Vitis vinifera VIT_01s0127g00740 (NADPH-dependent alkenal/one oxidoreductase, chloroplastic)

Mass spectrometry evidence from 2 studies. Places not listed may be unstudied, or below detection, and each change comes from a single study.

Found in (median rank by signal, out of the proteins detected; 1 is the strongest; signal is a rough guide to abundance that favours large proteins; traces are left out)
* leaf [#23 of 2900 (1 study)]
* leaf (Vitis vinifera with Grapevine red blotch virus) [#26 of 3000 (1 study)]
* young leaf [#58 of 2400 (1 study)]
* young leaf (Vitis vinifera with Grapevine red blotch virus) [#65 of 2400 (1 study)]
* leaf petiole (Vitis vinifera with Grapevine red blotch virus) [#290 of 4000 (1 study)]
* leaf petiole [#300 of 3900 (1 study)]
* berry mesocarp [#790 of 1400 (1 study)]

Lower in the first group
* berry mesocarp of Niagara Rosada grapevine | post-veraison vs pre-veraison | 3.1x (n=3)
* berry mesocarp of Niagara Rosada grapevine | post-veraison vs veraison | 2.7x (n=3)